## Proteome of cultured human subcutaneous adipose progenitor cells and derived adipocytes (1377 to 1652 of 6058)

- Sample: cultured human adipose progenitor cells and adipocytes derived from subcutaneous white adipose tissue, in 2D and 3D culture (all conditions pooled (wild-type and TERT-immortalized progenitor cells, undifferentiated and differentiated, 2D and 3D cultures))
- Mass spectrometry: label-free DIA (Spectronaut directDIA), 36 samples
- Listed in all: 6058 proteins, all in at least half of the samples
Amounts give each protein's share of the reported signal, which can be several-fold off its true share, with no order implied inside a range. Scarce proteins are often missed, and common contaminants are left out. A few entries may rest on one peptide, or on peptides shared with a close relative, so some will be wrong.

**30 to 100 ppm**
ABCB8 (Mitochondrial potassium channel ATP-binding subunit) [Q9NUT2]; ABCD3 (ATP-binding cassette sub-family D member 3) [P28288]; ABCE1 (ATP-binding cassette sub-family E member 1) [P61221]; ABHD10 (Palmitoyl-protein thioesterase ABHD10, mitochondrial) [Q9NUJ1]; ABHD15 (Protein ABHD15) [Q6UXT9]; ACADSB (Short/branched chain specific acyl-CoA dehydrogenase, mitochondrial) [P45954]; ACP2 (Lysosomal acid phosphatase) [P11117]; ACTL6A (Actin-like protein 6A) [O96019]; ADA (Adenosine deaminase) [P00813]; ADI1 (Acireductone dioxygenase) [Q9BV57]; ADSL (Adenylosuccinate lyase) [P30566]; AGPS (Alkyldihydroxyacetonephosphate synthase, peroxisomal) [O00116]; AKR1B15 (Aldo-keto reductase family 1 member B15) [C9JRZ8]; ALG5 (Dolichyl-phosphate beta-glucosyltransferase) [Q9Y673]; AOX1 (Aldehyde oxidase) [Q06278]; AP2A1 (AP-2 complex subunit alpha-1) [O95782]; AP2B1 (AP-2 complex subunit beta) [P63010]; APIP (Methylthioribulose-1-phosphate dehydratase) [Q96GX9]; ARHGEF1 (Rho guanine nucleotide exchange factor 1) [Q92888]; ARL3 (ADP-ribosylation factor-like protein 3) [P36405].
ARL8B (ADP-ribosylation factor-like protein 8B) [Q9NVJ2]; ARPC4 (Actin-related protein 2/3 complex subunit 4) [P59998]; ARPC5L (Actin-related protein 2/3 complex subunit 5-like protein) [Q9BPX5]; ARPP19 (cAMP-regulated phosphoprotein 19) [P56211]; ATP5MF-PTCD1 (ATP5MF-PTCD1 readthrough, PPR_long domain-containing protein) [G3V325]; ATP6V0D1 (V-type proton ATPase subunit d 1) [P61421]; ATP6V1D (V-type proton ATPase subunit D) [Q9Y5K8]; BAG2 (BAG family molecular chaperone regulator 2) [O95816]; BAG3 (BAG family molecular chaperone regulator 3) [O95817]; BCL2L13 (Bcl-2-like protein 13) [Q9BXK5]; BID (BH3-interacting domain death agonist) [P55957]; BRIX1 (Ribosome biogenesis protein BRX1 homolog) [Q8TDN6]; BST1 (ADP-ribosyl cyclase/cyclic ADP-ribose hydrolase 2) [Q10588]; BZW1 (eIF5-mimic protein 2) [Q7L1Q6]; C11orf54 (Ester hydrolase C11orf54) [Q9H0W9]; C1QBP (Complement component 1 Q subcomponent-binding protein, mitochondrial) [Q07021]; C6orf120 (UPF0669 protein C6orf120) [Q7Z4R8]; CASP7 (Caspase-7) [P55210]; CCAR2 (Cell cycle and apoptosis regulator protein 2) [Q8N163]; CFD (Complement factor D) [P00746].
CHI3L2 (Chitinase-3-like protein 2) [Q15782]; CISD1 (CDGSH iron-sulfur domain-containing protein 1) [Q9NZ45]; CLGN (Calmegin) [O14967]; CNBP (CCHC-type zinc finger nucleic acid binding protein) [P62633]; CNP (2',3'-cyclic-nucleotide 3'-phosphodiesterase) [P09543]; COPS3 (COP9 signalosome complex subunit 3) [Q9UNS2]; COPS8 (COP9 signalosome complex subunit 8) [Q99627]; CORO1B (Coronin-1B) [Q9BR76]; CPNE1 (Copine-1) [Q99829]; CRYAA (Alpha-crystallin A chain) [P02489]; CRYL1 (Lambda-crystallin homolog) [Q9Y2S2]; CRYZ (Quinone oxidoreductase) [Q08257]; CSE1L (Exportin-2) [P55060]; CST3 (Cystatin-C) [P01034]; CZIB (CXXC motif containing zinc binding protein) [Q9NWV4]; DAZAP1 (DAZ-associated protein 1) [Q96EP5]; DCTN3 (Dynactin subunit 3) [O75935]; DEK (Protein DEK) [P35659]; DGLUCY (D-glutamate cyclase, mitochondrial) [Q7Z3D6]; DHRS7 (Dehydrogenase/reductase SDR family member 7) [Q9Y394].
DHTKD1 (2-oxoadipate dehydrogenase complex component E1) [Q96HY7]; DHX15 (ATP-dependent RNA helicase DHX15) [O43143]; DKC1 (H/ACA ribonucleoprotein complex subunit DKC1) [O60832]; DLG1 (Disks large homolog 1) [Q12959]; DNAJA3 (DnaJ homolog subfamily A member 3, mitochondrial) [Q96EY1]; DNAJC11 (DnaJ homolog subfamily C member 11) [Q9NVH1]; DNM2 (Dynamin-2) [P50570]; DOCK11 (Dedicator of cytokinesis protein 11) [Q5JSL3]; DPM1 (Dolichol-phosphate mannosyltransferase subunit 1) [O60762]; DUS4L-BCAP29 (tRNA-dihydrouridine(20a/20b) synthase [NAD(P)+]-like) [A0A669KB27]; DYNC1LI1 (Cytoplasmic dynein 1 light intermediate chain 1) [Q9Y6G9]; DYNLRB1 (Dynein light chain roadblock-type 1) [Q9NP97]; ECPAS (Proteasome adapter and scaffold protein ECM29) [Q5VYK3]; EGFR (Epidermal growth factor receptor) [P00533]; EIF2B3 (Translation initiation factor eIF2B subunit gamma) [Q9NR50]; EIF3B (Eukaryotic translation initiation factor 3 subunit B) [P55884]; EIF3L (Eukaryotic translation initiation factor 3 subunit L) [Q9Y262]; EIF3M (Eukaryotic translation initiation factor 3 subunit M) [Q7L2H7]; EIF4G2 (Eukaryotic translation initiation factor 4 gamma 2) [P78344]; ELAVL1 (ELAV-like protein 1) [Q15717].
ELOB (Elongin-B) [Q15370]; ENPP1 (Ectonucleotide pyrophosphatase/phosphodiesterase family member 1) [P22413]; ETF1 (Eukaryotic peptide chain release factor subunit 1) [P62495]; EWSR1 (RNA-binding protein EWS) [Q01844]; EXOC1 (Exocyst complex component 1) [Q9NV70]; FAM98B (Protein FAM98B) [Q52LJ0]; FKBP4 (Peptidyl-prolyl cis-trans isomerase FKBP4) [Q02790]; FN3KRP (Ketosamine-3-kinase) [Q9HA64]; FUBP1 (Far upstream element-binding protein 1) [Q96AE4]; GAA (Lysosomal alpha-glucosidase) [P10253]; GBA1 (Lysosomal acid glucosylceramidase) [P04062]; GCDH (Glutaryl-CoA dehydrogenase, mitochondrial) [Q92947]; GGH (Gamma-glutamyl hydrolase) [Q92820]; GMPS (GMP synthase [glutamine-hydrolyzing]) [P49915]; GORASP2 (Golgi reassembly-stacking protein 2) [Q9H8Y8]; GPS1 (COP9 signalosome complex subunit 1) [Q13098]; GPX7 (Glutathione peroxidase 7) [Q96SL4]; GRN (Progranulin) [P28799]; HAX1 (HCLS1-associated protein X-1) [O00165]; HCCS (Holocytochrome c-type synthase) [P53701].
HDGF (Hepatoma-derived growth factor) [P51858]; HM13 (Signal peptide peptidase) [Q8TCT9]; HMGB2 (High mobility group protein B2) [P26583]; HNRNPUL2 (Heterogeneous nuclear ribonucleoprotein U-like protein 2) [Q1KMD3]; HSD11B1 (11-beta-hydroxysteroid dehydrogenase 1) [P28845]; HSD3B7 (3 beta-hydroxysteroid dehydrogenase type 7) [Q9H2F3]; HUWE1 (E3 ubiquitin-protein ligase HUWE1) [Q7Z6Z7]; IDH3G (Isocitrate dehydrogenase [NAD] subunit gamma, mitochondrial) [P51553]; IDUA (Alpha-L-iduronidase) [P35475]; IFITM3 (Interferon-induced transmembrane protein 3) [Q01628]; ILF2 (Interleukin enhancer-binding factor 2) [Q12905]; JAGN1 (Protein jagunal homolog 1) [Q8N5M9]; KHDRBS1 (KH domain-containing, RNA-binding, signal transduction-associated protein 1) [Q07666]; KLHDC8B (Kelch domain-containing protein 8B) [Q8IXV7]; KYAT3 (Kynurenine--oxoglutarate transaminase 3) [Q6YP21]; LACTB (Serine beta-lactamase-like protein LACTB, mitochondrial) [P83111]; LAMTOR3 (Ragulator complex protein LAMTOR3) [Q9UHA4]; LAMTOR5 (Ragulator complex protein LAMTOR5) [O43504]; LGALS3BP (Galectin-3-binding protein) [Q08380]; LPIN1 (Phosphatidate phosphatase LPIN1) [Q14693].
LRRC47 (Leucine-rich repeat-containing protein 47) [Q8N1G4]; LSM4 (U6 snRNA-associated Sm-like protein LSm4) [Q9Y4Z0]; LTA4H (Leukotriene A-4 hydrolase) [P09960]; LYPLA2 (Acyl-protein thioesterase 2) [O95372]; LYRM7 (Complex III assembly factor LYRM7) [Q5U5X0]; MAP1LC3A (Microtubule-associated protein 1 light chain 3 alpha) [Q9H492]; MAPK14 (Mitogen-activated protein kinase 14) [Q16539]; MAPK3 (Mitogen-activated protein kinase 3) [P27361]; MCCC1 (Methylcrotonoyl-CoA carboxylase subunit alpha, mitochondrial) [Q96RQ3]; MDN1 (Midasin) [Q9NU22]; MIA3 (Transport and Golgi organization protein 1 homolog) [Q5JRA6]; MID1IP1 (Mid1-interacting protein 1) [Q9NPA3]; MOSPD2 (Motile sperm domain-containing protein 2) [Q8NHP6]; MRPL3 (Large ribosomal subunit protein uL3m) [P09001]; MRPL33 (Large ribosomal subunit protein bL33m) [O75394]; MRPL4 (Large ribosomal subunit protein uL4m) [Q9BYD3]; MRPL41 (Large ribosomal subunit protein mL41) [Q8IXM3]; MRPS18B (Small ribosomal subunit protein mS40) [Q9Y676]; MRPS22 (Small ribosomal subunit protein mS22) [P82650]; MRPS9 (Small ribosomal subunit protein uS9m) [P82933].
MT-ATP8 (ATP synthase F(0) complex subunit 8) [P03928]; MTHFD2 (Bifunctional methylenetetrahydrofolate dehydrogenase/cyclohydrolase, mitochondrial) [P13995]; MTRES1 (Mitochondrial transcription rescue factor 1) [Q9P0P8]; MXRA7 (Matrix-remodeling-associated protein 7) [P84157]; MYG1 (MYG1 exonuclease) [Q9HB07]; MYH10 (Myosin-10) [P35580]; NAXD (ATP-dependent (S)-NAD(P)H-hydrate dehydratase) [Q8IW45]; NDUFA10 (NADH dehydrogenase [ubiquinone] 1 alpha subcomplex subunit 10, mitochondrial) [O95299]; NDUFA6 (NADH dehydrogenase [ubiquinone] 1 alpha subcomplex subunit 6) [P56556]; NDUFC2 (NADH dehydrogenase [ubiquinone] 1 subunit C2) [O95298]; NDUFV2 (NADH dehydrogenase [ubiquinone] flavoprotein 2, mitochondrial) [P19404]; NEDD8 (Ubiquitin-like protein NEDD8) [Q15843]; NIT1 (Deaminated glutathione amidase) [Q86X76]; NME3 (Nucleoside diphosphate kinase 3) [Q13232]; NMNAT1 (Nicotinamide/nicotinic acid mononucleotide adenylyltransferase 1) [Q9HAN9]; NOL3 (Nucleolar protein 3) [O60936]; NOP56 (Nucleolar protein 56) [O00567]; NPEPL1 (Probable aminopeptidase NPEPL1) [Q8NDH3]; NPEPPS (Puromycin-sensitive aminopeptidase) [P55786]; NQO2 (Ribosyldihydronicotinamide dehydrogenase [quinone]) [P16083].
NR3C1 (Glucocorticoid receptor) [P04150]; NUDT9 (ADP-ribose pyrophosphatase, mitochondrial) [Q9BW91]; NUMA1 (Nuclear mitotic apparatus protein 1) [Q14980]; NUP43 (Nucleoporin Nup43) [Q8NFH3]; OGFR (Opioid growth factor receptor) [Q9NZT2]; OPLAH (5-oxoprolinase) [O14841]; PARP1 (Poly [ADP-ribose] polymerase 1) [P09874]; PBLD (Phenazine biosynthesis-like domain-containing protein) [P30039]; PCNA (Proliferating cell nuclear antigen) [P12004]; PDAP1 (28 kDa heat- and acid-stable phosphoprotein) [Q13442]; PDE12 (2',5'-phosphodiesterase 12) [Q6L8Q7]; PDGFD (Platelet-derived growth factor D) [Q9GZP0]; PDK1 ([Pyruvate dehydrogenase (acetyl-transferring)] kinase isozyme 1, mitochondrial) [Q15118]; PDK2 ([Pyruvate dehydrogenase (acetyl-transferring)] kinase isozyme 2, mitochondrial) [Q15119]; PDK4 ([Pyruvate dehydrogenase (acetyl-transferring)] kinase isozyme 4, mitochondrial) [Q16654]; PEX14 (Peroxisomal membrane protein PEX14) [O75381]; PFAS (Phosphoribosylformylglycinamidine synthase) [O15067]; PFDN1 (Prefoldin subunit 1) [O60925]; PIGK (GPI-anchor transamidase) [Q92643]; PMM2 (Phosphomannomutase 2) [O15305].
POGLUT1 (Protein O-glucosyltransferase 1) [Q8NBL1]; POLDIP2 (Polymerase delta-interacting protein 2) [Q9Y2S7]; PPIC (Peptidyl-prolyl cis-trans isomerase C) [P45877]; PPIE (Peptidyl-prolyl cis-trans isomerase E) [Q9UNP9]; PPP1R1A (Protein phosphatase 1 regulatory subunit 1A) [Q13522]; PPP2R2A (Serine/threonine-protein phosphatase 2A 55 kDa regulatory subunit B alpha isoform) [P63151]; PRMT5 (Protein arginine N-methyltransferase 5) [O14744]; PRPS2 (Ribose-phosphate pyrophosphokinase 2) [P11908]; PRPSAP1 (Phosphoribosyl pyrophosphate synthase-associated protein 1) [Q14558]; PRRC1 (Protein PRRC1) [Q96M27]; PSMD1 (26S proteasome non-ATPase regulatory subunit 1) [Q99460]; PSMD10 (26S proteasome non-ATPase regulatory subunit 10) [O75832]; PSMD9 (26S proteasome non-ATPase regulatory subunit 9) [O00233]; PSPH (Phosphoserine phosphatase) [P78330]; PTCD3 (Small ribosomal subunit protein mS39) [Q96EY7]; PTGES (Prostaglandin E synthase) [O14684]; PTGES3 (Prostaglandin E synthase 3) [Q15185]; PTGR1 (Prostaglandin reductase 1) [Q14914]; PTMS (Parathymosin) [P20962]; PTPA (Serine/threonine-protein phosphatase 2A activator) [Q15257].
PYCR1 (Pyrroline-5-carboxylate reductase 1, mitochondrial) [P32322]; RAB5A (Ras-related protein Rab-5A) [P20339]; RAB9A (Ras-related protein Rab-9A) [P51151]; RABGGTA (Geranylgeranyl transferase type-2 subunit alpha) [Q92696]; RAP1A (Ras-related protein Rap-1A) [P62834]; RAP1GDS1 (Rap1 GTPase-GDP dissociation stimulator 1) [P52306]; RBBP7 (Histone-binding protein RBBP7) [Q16576]; RBM39 (RNA-binding protein 39) [Q14498]; RDH11 (Retinol dehydrogenase 11) [Q8TC12]; RPA2 (Replication protein A 32 kDa subunit) [P15927]; RPL29 (Large ribosomal subunit protein eL29) [P47914]; RPS26/RPS26P11 (Small ribosomal subunit protein eS26) [P62854]; RSU1 (Ras suppressor protein 1) [Q15404]; RTRAF (RNA transcription, translation and transport factor protein) [Q9Y224]; SAMHD1 (Deoxynucleoside triphosphate triphosphohydrolase SAMHD1) [Q9Y3Z3]; SCAMP3 (Secretory carrier-associated membrane protein 3) [O14828]; SCO1 (Protein SCO1 homolog, mitochondrial) [O75880]; SEC11A (Signal peptidase complex catalytic subunit SEC11A) [P67812]; SEC24C (Protein transport protein Sec24C) [P53992]; SEC61A1 (Protein transport protein Sec61 subunit alpha isoform 1) [P61619].
SELENOF (Selenoprotein F) [O60613]; SFPQ (Splicing factor, proline- and glutamine-rich) [P23246]; SH3BGRL (Adapter SH3BGRL) [O75368]; SHMT1 (Serine hydroxymethyltransferase, cytosolic) [P34896]; SIRT2 (NAD-dependent protein deacetylase sirtuin-2) [Q8IXJ6]; SLC16A1 (Monocarboxylate transporter 1) [P53985]; SLC25A12 (Electrogenic aspartate/glutamate antiporter SLC25A12, mitochondrial) [O75746]; SLC25A22 (Mitochondrial glutamate carrier 1) [Q9H936]; SMARCC2 (SWI/SNF complex subunit SMARCC2) [Q8TAQ2]; SMIM11 (Small integral membrane protein 11) [P58511]; SNRNP70 (U1 small nuclear ribonucleoprotein 70 kDa) [P08621]; SNX1 (Sorting nexin-1) [Q13596]; SPTB (Spectrin beta chain, erythrocytic) [P11277]; SRPRB (Signal recognition particle receptor subunit beta) [Q9Y5M8]; SRPX (Sushi repeat-containing protein SRPX) [P78539]; SRSF6 (Serine/arginine-rich splicing factor 6) [Q13247]; STK39 (STE20/SPS1-related proline-alanine-rich protein kinase) [Q9UEW8]; STMN1 (Stathmin) [P16949]; STRAP (Serine-threonine kinase receptor-associated protein) [Q9Y3F4]; STUB1 (E3 ubiquitin-protein ligase CHIP) [Q9UNE7].
STX5 (Syntaxin-5) [Q13190]; STXBP1 (Syntaxin-binding protein 1) [P61764]; SUGT1 (Protein SGT1 homolog) [Q9Y2Z0]; TACO1 (Translational activator of cytochrome c oxidase 1) [Q9BSH4]; TAF9/TAF9B (Transcription initiation factor TFIID subunit 9) [Q16594]; TARS1 (Threonine--tRNA ligase 1, cytoplasmic) [P26639]; TAT (Tyrosine aminotransferase) [P17735]; TJP2 (Tight junction protein 2) [Q9UDY2]; TMCO1 (Calcium load-activated calcium channel) [Q9UM00]; TMEM119 (Transmembrane protein 119) [Q4V9L6]; TMEM131 (Transmembrane protein 131) [Q92545]; TMT1A (Thiol S-methyltransferase TMT1A) [Q9H8H3]; TMX4 (Thioredoxin-related transmembrane protein 4) [Q9H1E5]; TOLLIP (Toll-interacting protein) [Q9H0E2]; TOM1 (Target of Myb1 membrane trafficking protein) [O60784]; TOMM22 (Mitochondrial import receptor subunit TOM22 homolog) [Q9NS69]; TOMM40 (Mitochondrial import receptor subunit TOM40 homolog) [O96008]; TPD52L2 (Tumor protein D54) [O43399]; TRABD (TraB domain-containing protein) [Q9H4I3]; TRAPPC3 (Trafficking protein particle complex subunit 3) [O43617].
TRIM25 (E3 ubiquitin/ISG15 ligase TRIM25) [Q14258]; TRMU (Mitochondrial tRNA-specific 2-thiouridylase 1) [O75648]; TSFM (Elongation factor Ts, mitochondrial) [P43897]; TUBG1 (Tubulin gamma-1 chain) [P23258]; U2AF1 (Splicing factor U2AF 35 kDa subunit) [Q01081]; UBA6 (Ubiquitin-like modifier-activating enzyme 6) [A0AVT1]; UMPS (Uridine 5'-monophosphate synthase) [P11172]; UPF1 (Regulator of nonsense transcripts 1) [Q92900]; VHL (von Hippel-Lindau disease tumor suppressor) [P40337]; VPS26A (Vacuolar protein sorting-associated protein 26A) [O75436]; VPS4A (Vacuolar protein sorting-associated protein 4A) [Q9UN37]; VWA8 (von Willebrand factor A domain-containing protein 8) [A3KMH1]; WARS1 (Tryptophan--tRNA ligase, cytoplasmic) [P23381]; WBP2 (WW domain-binding protein 2) [Q969T9]; WDR77 (Methylosome protein WDR77) [Q9BQA1]; YWHAH (14-3-3 protein eta) [Q04917].